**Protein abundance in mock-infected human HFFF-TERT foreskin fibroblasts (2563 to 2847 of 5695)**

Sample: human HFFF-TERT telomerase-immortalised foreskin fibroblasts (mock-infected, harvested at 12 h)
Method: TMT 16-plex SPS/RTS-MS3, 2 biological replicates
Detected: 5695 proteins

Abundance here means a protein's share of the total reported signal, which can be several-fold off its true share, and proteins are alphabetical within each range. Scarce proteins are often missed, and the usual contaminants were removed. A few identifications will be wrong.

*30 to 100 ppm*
Gene name,Protein
AARSD1,Alanyl-tRNA editing protein Aarsd1
AATF,Protein AATF
ABRACL,Costars family protein ABRACL
ACBD5,Acyl-CoA-binding domain-containing protein 5
ACOX1,Peroxisomal acyl-coenzyme A oxidase 1
ACSL1,Long-chain-fatty-acid--CoA ligase 1
ACY1,Aminoacylase-1
AFG2B,ATPase family gene 2 protein homolog B
AGO2,Protein argonaute-2
AGO4,Protein argonaute-4
AGPAT3,1-acyl-sn-glycerol-3-phosphate acyltransferase gamma
ALDH3A2,Aldehyde dehydrogenase family 3 member A2
ALDH6A1,"Methylmalonate-semialdehyde/malonate-semialdehyde dehydrogenase [acylating], mitochondrial"
ALG5,Dolichyl-phosphate beta-glucosyltransferase
APIP,Methylthioribulose-1-phosphate dehydratase
ARF5,ADP-ribosylation factor 5
ARFGEF2,Brefeldin A-inhibited guanine nucleotide-exchange protein 2
ARHGEF10,Rho guanine nucleotide exchange factor 10
ASCC1,Activating signal cointegrator 1 complex subunit 1
ASMTL,Probable bifunctional dTTP/UTP pyrophosphatase/methyltransferase protein
ATAD1,Outer mitochondrial transmembrane helix translocase
ATG16L1,Autophagy-related protein 16-1
BAZ1A,Bromodomain adjacent to zinc finger domain protein 1A
BICC1,Protein bicaudal C homolog 1
BPHL,Serine hydrolase BPHL
BRAF,Serine/threonine-protein kinase B-raf
BRK1,Protein BRICK1
BTAF1,TATA-binding protein-associated factor 172
BUD31,Protein BUD31 homolog
C11orf54,Ester hydrolase C11orf54
CAMSAP2,Calmodulin-regulated spectrin-associated protein 2
CARMIL1,F-actin-uncapping protein LRRC16A
CASP7,Caspase-7
CCDC80,Coiled-coil domain-containing protein 80
CD151,CD151 antigen
CD248,Endosialin
CEP250,Centrosome-associated protein CEP250
CETN2,Centrin-2
CHD2,Chromodomain-helicase-DNA-binding protein 2
CHMP7,Charged multivesicular body protein 7
CLPB,Mitochondrial disaggregase
CLPX,"ATP-dependent clpX-like chaperone, mitochondrial"
CMAS,N-acylneuraminate cytidylyltransferase
CMTR1,Cap-specific mRNA (nucleoside-2'-O-)-methyltransferase 1
CNPY2,Protein canopy homolog 2
CNPY3,Protein canopy homolog 3
COMMD9,COMM domain-containing protein 9
COPS7B,COP9 signalosome complex subunit 7b
CPSF2,Cleavage and polyadenylation specificity factor subunit 2
CRIM1,Cysteine-rich motor neuron 1 protein
CRYBG3,Very large A-kinase anchor protein
CSNK1E,Casein kinase I isoform epsilon
CSNK2A2,Casein kinase II subunit alpha'
CTIF,CBP80/20-dependent translation initiation factor
CTSC,Dipeptidyl peptidase 1
CUX1,Homeobox protein cut-like 1
CYB5A,Cytochrome b5
CYP51A1,Lanosterol 14-alpha demethylase
DAG1,Dystroglycan 1
DBT,"Lipoamide acyltransferase component of branched-chain alpha-keto acid dehydrogenase complex, mitochondrial"
DCPS,m7GpppX diphosphatase
DDX3Y,ATP-dependent RNA helicase DDX3Y
DDX50,ATP-dependent RNA helicase DDX50
DENND3,DENN domain-containing protein 3
DHRS1,Dehydrogenase/reductase SDR family member 1
DHX16,Pre-mRNA-splicing factor ATP-dependent RNA helicase DHX16
DHX57,Putative ATP-dependent RNA helicase DHX57
DIP2B,Disco-interacting protein 2 homolog B
DIP2C,Disco-interacting protein 2 homolog C
DIS3L2,DIS3-like exonuclease 2
DNAJB12,DnaJ homolog subfamily B member 12
DOCK11,Dedicator of cytokinesis protein 11
ECHDC1,Ethylmalonyl-CoA decarboxylase
EFR3A,Protein EFR3 homolog A
EIF1B,Eukaryotic translation initiation factor 1b
EIF2B2,Translation initiation factor eIF2B subunit beta
EIF2B3,Translation initiation factor eIF2B subunit gamma
EIF2D,Eukaryotic translation initiation factor 2D
EMC7,Endoplasmic reticulum membrane protein complex subunit 7
EPG5,Ectopic P granules protein 5 homolog
ERBIN,Erbin
ERI3,ERI1 exoribonuclease 3
FAM3C,Protein FAM3C
FAP,Prolyl endopeptidase FAP
FCHO2,F-BAR domain only protein 2
FECH,"Ferrochelatase, mitochondrial"
FTH1,Ferritin heavy chain
GADD45GIP1,Large ribosomal subunit protein mL64
GALK1,Galactokinase
GALK2,N-acetylgalactosamine kinase
GAR1,H/ACA ribonucleoprotein complex subunit 1
GCC1,GRIP and coiled-coil domain-containing protein 1
GNL3L,Guanine nucleotide-binding protein-like 3-like protein
GPSM1,G-protein-signaling modulator 1
GRHPR,Glyoxylate reductase/hydroxypyruvate reductase
HERC1,Probable E3 ubiquitin-protein ligase HERC1
HMGA2,High mobility group protein HMGI-C
HPS3,BLOC-2 complex member HPS3
HSBP1,Heat shock factor-binding protein 1
HTT,Huntingtin
IFT25,Intraflagellar transport protein 25 homolog
IGFBP7,Insulin-like growth factor-binding protein 7
IMPDH1,Inosine-5'-monophosphate dehydrogenase 1
INTS3,Integrator complex subunit 3
INTS6,Integrator complex subunit 6
ITCH,E3 ubiquitin-protein ligase Itchy homolog
ITM2B,Integral membrane protein 2B
ITPRID2,Protein ITPRID2
ITSN2,Intersectin-2
JAK1,Tyrosine-protein kinase JAK1
KDM1A,Lysine-specific histone demethylase 1A
KDM1B,Lysine-specific histone demethylase 2
LAMTOR1,Ragulator complex protein LAMTOR1
LARS2,"Leucine--tRNA ligase, mitochondrial"
LYPLA2,Acyl-protein thioesterase 2
MALT1,Mucosa-associated lymphoid tissue lymphoma translocation protein 1
MAP1S,Microtubule-associated protein 1S
MECP2,Methyl-CpG-binding protein 2
MEPCE,7SK snRNA methylphosphate capping enzyme
MFGE8,Lactadherin
MGMT,Methylated-DNA--protein-cysteine methyltransferase
MICOS13,MICOS complex subunit MIC13
MORC2,ATPase MORC2
MRPL10,Large ribosomal subunit protein uL10m
MRPL15,Large ribosomal subunit protein uL15m
MRPL17,Large ribosomal subunit protein bL17m
MRPL58,Large ribosomal subunit protein mL62
MRPL9,Large ribosomal subunit protein bL9m
MRPS10,Small ribosomal subunit protein uS10m
MRRF,"Ribosome-recycling factor, mitochondrial"
MTHFD2,"Bifunctional methylenetetrahydrofolate dehydrogenase/cyclohydrolase, mitochondrial"
NCDN,Neurochondrin
NCK1,SH2/SH3 adapter protein NCK1
NCSTN,Nicastrin
NDUFA5,NADH dehydrogenase [ubiquinone] 1 alpha subcomplex subunit 5
NDUFAF2,NADH dehydrogenase [ubiquinone] 1 alpha subcomplex assembly factor 2
NDUFAF4,NADH dehydrogenase [ubiquinone] 1 alpha subcomplex assembly factor 4
NECAP2,Adaptin ear-binding coat-associated protein 2
NELFA,Negative elongation factor A
NHERF2,Na(+)/H(+) exchange regulatory cofactor NHE-RF2
NOL10,Nucleolar protein 10
NOP14,Nucleolar protein 14
NOP53,Ribosome biogenesis protein NOP53
NSA2,Ribosome biogenesis protein NSA2 homolog
NT5C,"5'(3')-deoxyribonucleotidase, cytosolic type"
NUDT9,"ADP-ribose pyrophosphatase, mitochondrial"
NUF2,Kinetochore protein Nuf2
NUP160,Nuclear pore complex protein Nup160
NUP43,Nucleoporin Nup43
NUP58,Nucleoporin p58/p45
NVL,Nuclear valosin-containing protein-like
OAS3,2'-5'-oligoadenylate synthase 3
OCIAD2,OCIA domain-containing protein 2
OCRL,Inositol polyphosphate 5-phosphatase OCRL
ORC3,Origin recognition complex subunit 3
OSBPL1A,Oxysterol-binding protein-related protein 1
PBXIP1,Pre-B-cell leukemia transcription factor-interacting protein 1
PCID2,PCI domain-containing protein 2
PCM1,Pericentriolar material 1 protein
PCYT1A,Choline-phosphate cytidylyltransferase A
PDCD6,Programmed cell death protein 6
PDE5A,"cGMP-specific 3',5'-cyclic phosphodiesterase"
PGP,Glycerol-3-phosphate phosphatase
PHF5A,PHD finger-like domain-containing protein 5A
PIBF1,Progesterone-induced-blocking factor 1
PML,Protein PML
PNKP,Bifunctional polynucleotide phosphatase/kinase
POLB,DNA polymerase beta
POLD2,DNA polymerase delta subunit 2
POLDIP3,Polymerase delta-interacting protein 3
PON2,Serum paraoxonase/arylesterase 2
PPP2R3A,Serine/threonine-protein phosphatase 2A regulatory subunit B'' subunit alpha
PPP4R3A,Serine/threonine-protein phosphatase 4 regulatory subunit 3A
PPT1,Palmitoyl-protein thioesterase 1
PPWD1,Peptidylprolyl isomerase domain and WD repeat-containing protein 1
PRKCD,Protein kinase C delta type
PRKG1,cGMP-dependent protein kinase 1
PRPF38A,Pre-mRNA-splicing factor 38A
PRPS1,Ribose-phosphate pyrophosphokinase 1
PRRC2A,Protein PRRC2A
PSME4,Proteasome activator complex subunit 4
PTCD3,Small ribosomal subunit protein mS39
PTMA,Prothymosin alpha
QRICH1,Transcriptional regulator QRICH1
RAB29,Ras-related protein Rab-7L1
RAB2A,Ras-related protein Rab-2A
RAB5A,Ras-related protein Rab-5A
RABEP2,Rab GTPase-binding effector protein 2
RABGEF1,Rab5 GDP/GTP exchange factor
RAF1,RAF proto-oncogene serine/threonine-protein kinase
RAPH1,Ras-associated and pleckstrin homology domains-containing protein 1
RASA3,Ras GTPase-activating protein 3
RBM42,RNA-binding protein 42
REXO4,RNA exonuclease 4
RFC2,Replication factor C subunit 2
RIN1,Ras and Rab interactor 1
RNASEH2A,Ribonuclease H2 subunit A
RNF114,E3 ubiquitin-protein ligase RNF114
RPRD1B,Regulation of nuclear pre-mRNA domain-containing protein 1B
RPS27,Small ribosomal subunit protein eS27
RRP15,RRP15-like protein
RUFY2,RUN and FYVE domain-containing protein 2
RWDD1,RWD domain-containing protein 1
RXRB,Retinoic acid receptor RXR-beta
SAMD9,Sterile alpha motif domain-containing protein 9
SAMM50,Sorting and assembly machinery component 50 homolog
SAP18,Histone deacetylase complex subunit SAP18
SAP30BP,SAP30-binding protein
SEC14L2,SEC14-like protein 2
SEC61A1,Protein transport protein Sec61 subunit alpha isoform 1
SF3B4,Splicing factor 3B subunit 4
SF3B6,Splicing factor 3B subunit 6
SFSWAP,"Splicing factor, suppressor of white-apricot homolog"
SLIRP,"SRA stem-loop-interacting RNA-binding protein, mitochondrial"
SMAP,Small acidic protein
SMARCE1,SWI/SNF-related matrix-associated actin-dependent regulator of chromatin subfamily E member 1
SNRPB2,U2 small nuclear ribonucleoprotein B''
SNRPG,Small nuclear ribonucleoprotein G
SNX8,Sorting nexin-8
SOD2,"Superoxide dismutase [Mn], mitochondrial"
SORBS3,Vinexin
SPAG5,Sperm-associated antigen 5
SPC24,Kinetochore protein Spc24
SPDL1,Protein Spindly
SPEN,Msx2-interacting protein
SRSF7,Serine/arginine-rich splicing factor 7
STX12,Syntaxin-12
STXBP5,Syntaxin-binding protein 5
SYNPO,Synaptopodin
TAB1,TGF-beta-activated kinase 1 and MAP3K7-binding protein 1
TAOK1,Serine/threonine-protein kinase TAO1
TASOR,Protein TASOR
TBC1D10A,TBC1 domain family member 10A
TBC1D10B,TBC1 domain family member 10B
TBC1D8B,TBC1 domain family member 8B
TBCC,Tubulin-specific chaperone C
TBL1X,F-box-like/WD repeat-containing protein TBL1X
TBRG4,FAST kinase domain-containing protein 4
TFAM,"Transcription factor A, mitochondrial"
TFCP2,Alpha-globin transcription factor CP2
TGOLN2,Trans-Golgi network integral membrane protein 2
TICAM2,TIR domain-containing adapter molecule 2
TMEM119,Transmembrane protein 119
TMOD2,Tropomodulin-2
TOE1,Target of EGR1 protein 1
TOLLIP,Toll-interacting protein
TOMM22,Mitochondrial import receptor subunit TOM22 homolog
TOR1B,Torsin-1B
TRAPPC3,Trafficking protein particle complex subunit 3
TRIM33,E3 ubiquitin-protein ligase TRIM33
TRIM47,E3 ubiquitin-protein ligase TRIM47
TRIR,Telomerase RNA component interacting RNase
TRMT5,tRNA (guanine(37)-N(1))-methyltransferase
TSC2,Tuberin
TTC27,Tetratricopeptide repeat protein 27
TXNIP,Thioredoxin-interacting protein
UBE2H,Ubiquitin-conjugating enzyme E2 H
UBE3A,Ubiquitin-protein ligase E3A
UCHL3,Ubiquitin carboxyl-terminal hydrolase isozyme L3
UCK2,Uridine-cytidine kinase 2
UGGT2,UDP-glucose:glycoprotein glucosyltransferase 2
UPP1,Uridine phosphorylase 1
USP11,Ubiquitin carboxyl-terminal hydrolase 11
UTP15,U3 small nucleolar RNA-associated protein 15 homolog
VAMP7,Vesicle-associated membrane protein 7
VAV2,Guanine nucleotide exchange factor VAV2
VIRMA,Protein virilizer homolog
VPS11,Vacuolar protein sorting-associated protein 11 homolog
VPS36,Vacuolar protein-sorting-associated protein 36
VPS8,Vacuolar protein sorting-associated protein 8 homolog
VRK1,Serine/threonine-protein kinase VRK1
VRK2,Serine/threonine-protein kinase VRK2
WASF2,Actin-binding protein WASF2
WDR11,WD repeat-containing protein 11
WDR26,WD repeat-containing protein 26
WDR82,WD repeat-containing protein 82
WNK1,Serine/threonine-protein kinase WNK1
XPC,DNA repair protein complementing XP-C cells
XRN1,5'-3' exoribonuclease 1
YME1L1,ATP-dependent zinc metalloprotease YME1L1
YTHDC2,3'-5' RNA helicase YTHDC2
ZC3H7A,Zinc finger CCCH domain-containing protein 7A
ZC3HC1,Zinc finger C3HC-type protein 1
ZCCHC8,Zinc finger CCHC domain-containing protein 8
ZFYVE16,Zinc finger FYVE domain-containing protein 16